# Cupriavidus metallidurans Rmet_1418 Regulator RcnB of Ni and Co efflux

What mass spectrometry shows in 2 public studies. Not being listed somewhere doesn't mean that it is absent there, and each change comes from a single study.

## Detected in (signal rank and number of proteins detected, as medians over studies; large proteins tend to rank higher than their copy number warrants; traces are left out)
- cultured cells	no. 660 of 1900 (2 studies, 120 to 1200)

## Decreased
- copper ions (2 days) vs untreated, in Cupriavidus metallidurans CH34 cells in mineral water: 2.4-fold (n=3)
- copper ions (3 days) vs untreated, in Cupriavidus metallidurans CH34 cells in mineral water: 4.3-fold (n=3)
- copper ions (4 days) vs untreated, in Cupriavidus metallidurans CH34 cells in mineral water: 5.9-fold (n=3)